## PF3D7_0710300 – Phosphatidate cytidylyltransferase in Plasmodium falciparum [C0H4M5]

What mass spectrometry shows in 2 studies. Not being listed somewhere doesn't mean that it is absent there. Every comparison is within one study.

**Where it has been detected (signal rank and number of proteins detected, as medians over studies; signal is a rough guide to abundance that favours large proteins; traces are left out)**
- asexual blood stage (Plasmodium falciparum with Homo sapiens) — rank 1600 of 5900 (1 study)
- gametocytes — rank 2300 of 4300 (1 study)
- cultured cells — rank 2800 of 4100 (1 study)